== Pseudomonas aeruginosa PA1896 (Uncharacterized protein) ==

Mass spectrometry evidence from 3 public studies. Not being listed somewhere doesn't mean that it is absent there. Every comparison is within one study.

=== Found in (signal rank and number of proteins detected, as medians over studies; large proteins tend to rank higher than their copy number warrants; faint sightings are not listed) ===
  cultured cells [#1600 of 3800 (3 studies, 790 to 2300)]

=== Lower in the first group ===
  oxaborole-resistant mutant 5 vs wild type, in Pseudomonas aeruginosa cultured in LB medium to early stationary phase: 1.7× (n=4)
  oxaborole-resistant mutant 7 vs wild type, in Pseudomonas aeruginosa cultured in LB medium to early stationary phase: 1.7× (n=4)
  oxaborole-resistant mutant 10 vs wild type, in Pseudomonas aeruginosa cultured in LB medium to early stationary phase: 2.3× (n=4)
  oxaborole-resistant mutant 11 vs wild type, in Pseudomonas aeruginosa cultured in LB medium to early stationary phase: 1.7× (n=4)